**SUR2, Sphingolipid C4-hydroxylase SUR2 in Saccharomyces cerevisiae**

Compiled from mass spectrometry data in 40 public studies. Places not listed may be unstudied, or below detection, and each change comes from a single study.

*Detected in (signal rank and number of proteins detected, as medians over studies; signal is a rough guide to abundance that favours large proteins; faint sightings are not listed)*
cultured cells  rank 1600 of 3800 (34 studies, middle half 1400 to 2100)

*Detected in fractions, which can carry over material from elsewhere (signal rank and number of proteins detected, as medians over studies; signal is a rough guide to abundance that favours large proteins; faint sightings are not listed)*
cultured cells, ER membranes, Elo3 immunoisolation  rank 130 of 2100 (1 study)
cultured cells, ER membranes, Rtn1 immunoisolation  rank 110 of 1600 (1 study)
cultured cells, vacuolar membrane  rank 490 of 2600 (1 study)
cultured cells, carbonate-washed membranes  rank 540 of 2900 (1 study)
cultured cells, 6,000 g pellet  rank 750 of 4000 (1 study)
cultured cells, vacuoles  rank 570 of 2100 (1 study)
cultured cells, 3,000 g pellet  rank 800 of 3900 (1 study)
cultured cells, 1,000 g pellet  rank 920 of 3900 (1 study)
cultured cells, 12,000 g pellet  rank 1000 of 3600 (1 study)
cultured cells, nucleus  rank 1000 of 3400 (1 study)
cultured cells, mitochondria  rank 1200 of 4100 (1 study)

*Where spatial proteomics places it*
endoplasmic reticulum  yeast cells

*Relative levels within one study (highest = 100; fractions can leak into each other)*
fractions of cultured cells: ER membranes, Rtn1 immunoisolation 100, carbonate-washed membranes 14, crude membranes 5, whole 2
fractions of cultured cells: 6,000 g pellet 100, 3,000 g pellet 94, 1,000 g pellet 81, 12,000 g pellet 43, down to 24,000 g pellet 14

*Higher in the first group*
nitrogen limitation (C/N 30) vs carbon limitation — Saccharomyces cerevisiae chemostat cultures at dilution rate 0.2 per hour — 1.7-fold (n=2)
nitrogen limitation (C/N 50) vs carbon limitation — Saccharomyces cerevisiae chemostat cultures at dilution rate 0.2 per hour — 1.8-fold (n=2)
atg13 pho81 double deletion vs wild type, both under nitrogen starvation — Saccharomyces cerevisiae W303-derived yeast cells — 1.5-fold (n=3)

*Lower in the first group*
desiccated and rehydrated soluble fraction vs total lysate — clarified lysate of Saccharomyces cerevisiae BY4742 cells from log-phase culture — 3.5-fold (n=3)

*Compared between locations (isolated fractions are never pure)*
Elo3-isolated ER membranes vs whole cell lysate — Saccharomyces cerevisiae cells expressing Elo3 bait grown in SCD complete medium — 25-fold higher (n=3)
Rtn1-isolated ER membranes vs whole cell lysate — Saccharomyces cerevisiae cells expressing Rtn1 bait grown in SCD complete medium — 21-fold higher (n=3)